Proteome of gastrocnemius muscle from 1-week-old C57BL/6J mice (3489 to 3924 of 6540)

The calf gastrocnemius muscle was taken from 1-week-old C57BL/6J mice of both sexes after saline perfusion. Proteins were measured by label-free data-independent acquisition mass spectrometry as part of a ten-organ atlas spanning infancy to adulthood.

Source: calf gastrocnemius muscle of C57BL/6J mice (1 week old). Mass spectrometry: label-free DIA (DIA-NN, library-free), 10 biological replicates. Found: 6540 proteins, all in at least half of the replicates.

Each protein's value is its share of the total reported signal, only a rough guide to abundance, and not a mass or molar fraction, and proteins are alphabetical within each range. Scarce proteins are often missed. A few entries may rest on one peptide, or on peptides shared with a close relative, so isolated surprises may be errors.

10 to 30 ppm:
• Aamp
• Abcb8
• Abraxas2
• Acaca
• Acacb
• Acbd5
• Acox1
• Acp6
• Actr10
• Ahctf1
• Amacr
• Ampd2
• Ano10
• Ano6
• Aqr
• Arhgap10
• Arid5b
• Arih2
• Armc8
• Arrb1
• Arsb
• Atp13a1
• Atp2c1
• Aven
• Bad
• Bckdha
• Brox
• Bsdc1
• Bud31
• Card19
• Cd109
• Cdc42ep5
• Cenpv
• Chchd1
• Chchd5
• Chchd6
• Clasp2
• Clcc1
• Clcn4
• Cldn5
• Cmtr1
• Cnot1
• Coasy
• Cog6
• Coq4
• Cox19
• Cox20
• Cpm
• Cracd
• Csf1r
• Cstf1
• Ctif
• Ctnna2
• Cyth1
• Dcx
• Ddx3y
• Diablo
• Dock9
• Dpep1
• Dpp9
• Dsc3
• Dst
• Echdc1
• Eef2k
• Ei24
• Eif2b4
• Eif4ebp2
• Elp2
• Emc3
• Emilin2
• Ero1a
• Espl1
• Esyt2
• Fam120c
• Fcgr2
• Fgfr1op2
• Fnbp4
• Fyn
• Gabpa
• Gap43
• Gapvd1
• Glis2
• Gnb4
• Gnl1
• Golga1
• Golm2
• Gpihbp1
• Gulp1
• Hint3
• Hmbs
• Hmcn2
• Htra2
• Iah1
• Iba57
• Ilkap
• Impdh1
• Irf2bp1
• Itga2
• Itgb3
• Itgb5
• Itm2b
• Jagn1
• Jmjd1c
• Kank3
• Lancl2
• Lars2
• Leo1
• Lgals9
• Litaf
• Lrrc38
• Lrrc7
• Lsm1
• Ltc4s
• Luc7l
• Mapk9
• Mcm7
• Mfn2
• Mgl2
• Mgst3
• Mical1
• Mical3
• Micu2
• Mink1
• Mipep
• Mmut
• Morf4l2
• Mpp1
• Mrpl15
• Mrpl16
• Mrpl2
• Mrpl24
• Mrpl37
• Mrpl44
• Mrps18a
• Mrps30
• Mrps35
• Mstn
• Mt2
• Ncbp2
• Nceh1
• Nde1
• Nectin2
• Nfam1
• Ngfr
• Nherf2
• Nlrc4
• Nlrx1
• Nnmt
• Nqo2
• Ntpcr
• Nub1
• Nudcd1
• Nup107
• Nxf1
• Oplah
• Pank4
• Papss1
• Papss2
• Pcnt
• Pde12
• Perm1
• Pigs
• Plch1
• Plekhh2
• Plod3
• Plpp1
• Plrg1
• Plxna1
• Pml
• Pnpt1
• Pofut1
• Polr2c
• Polr2e
• Ppp1r14b
• Ppp4r1
• Ppp4r2
• Prkab2
• Prkar2b
• Prrc2a
• Ptpn1
• Ptpra
• Qsox1
• Rab3gap2
• Rabac1
• Rabep1
• Rabgap1
• Rala
• Ramac
• Rap2b
• Rev1
• Ric8a
• Rnf213
• Rpe
• Rps6ka4
• Rsl1d1
• RtcA
• Saal1
• Sanbr
• Scel
• Scrn2
• Sdf4
• Selenof
• Selenot
• Sgpl1
• Skt
• Slc12a4
• Slc23a1
• Slc25a1
• Slc25a22
• Slc44a1
• Smarcc1
• Smyd5
• Snx4
• Ssbp2
• Stag2
• Stam2
• Stau1
• Stim2
• Stk38
• Strip1
• Sun1
• Supt5h
• Tbc1d10b
• Tcea3
• Tcf12
• Tgfb1i1
• Thoc3
• Timm23
• Tinagl1
• Tmem123
• Tmem214
• Tmem254
• Tmem63b
• Tpsb2
• Triap1
• Trim47
• Trim63
• Tssc4
• Tubb3
• Tubb4a
• Txndc9
• Ube4b
• Uevld
• Usp39
• Uvrag
• Vldlr
• Vmp1
• Vps45
• Wdr5
• Xrcc1
• Yif1b

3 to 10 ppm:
• Abcb7
• Abcc9
• Abcf3
• Abhd12
• Acad12
• Adamtsl4
• Afg3l1
• Aif1
• Alcam
• Aldh1b1
• Alg2
• Alg5
• Alpl
• Ap3m1
• Aqp4
• Arhgap18
• Arid1a
• Atg5
• Atp6v1h
• Atpaf2
• Atrx
• Awat1
• Birc6
• Casp8
• Ccdc12
• Ccdc22
• Ccny
• Cd276
• Cd300lg
• Cd55
• Cdkn2c
• Clec11a
• Cpd
• Cpn2
• Cst6
• Ctsh
• Cuedc2
• Cul7
• Cyp51a1
• Dcun1d4
• Ddrgk1
• Dhrs11
• Dip2b
• Dip2c
• Dis3
• Dpf2
• Dpm3
• Dtx2
• Ebna1bp2
• Echdc3
• Efemp1
• Elac2
• Erap1
• Exoc2
• Exosc7
• Fbxo30
• Fnbp1
• Fnbp1l
• Gak
• Gatc
• Gcc1
• Gclm
• Ggps1
• Gltp
• Gorasp1
• Gpatch1
• Gstt1
• Gtf2e2
• Gtpbp1
• Hgsnat
• Hmox1
• Hspa12a
• Ift56
• Igkv5-48
• Inhca
• Inpp5a
• Larp1b
• Larp7
• Lipa
• Lpl
• Lrrc57
• Luzp1
• Man1c1
• Man2b2
• Maob
• Max
• Mbd2
• Mmrn2
• Morn1
• Mrpl1
• Mrps2
• Mrtfb
• Mtatp6
• Mtr
• Mtrex
• Myo18b
• Nisch
• Nmnat3
• Npc1
• Nradd
• Nrbp1
• Nup35
• Oga
• Otulin
• Pald1
• Patj
• Pbrm1
• Pcmtd1
• Pdk3
• Pdpk1
• Peg3
• Pet117
• Phf2
• Plod2
• Polb
• Polr2a
• Ppp1r3d
• Prpf38a
• Prxl2a
• Ptrh2
• Rab3gap1
• Rabep2
• Ranbp10
• Rasip1
• Rbm26
• Rcor1
• Reps1
• Rfc2
• Rfk
• Rgs10
• Rhot2
• Rimoc1
• Ripk1
• Rnaseh2c
• Safb2
• Sap30bp
• Sec24a
• Sec61g
• Sec63
• Selenop
• Septin5
• Serhl
• Serpind1
• Sil1
• Smad4
• Smarcb1
• Snrnp27
• Snx17
• Stat1
• Strn4
• Sts
• Syvn1
• Taf7
• Taf9
• Tapt1
• Tbcc
• Tbce
• Tbrg4
• Terf2ip
• Thumpd3
• Timm17b
• Tjap1
• Tmbim6
• Tmf1
• Tor1b
• Trappc5
• Triobp
• Ttc38
• Uba5
• Ube2o
• Ube3c
• Ubl7
• Ubr7
• Ufsp2
• Uqcc1
• Uqcc3
• Vcam1
• Vma22
• Wdr26
• Wdr82
• Yes1
• Ylpm1
• Zc3h13
• Zc3h18
• Znf652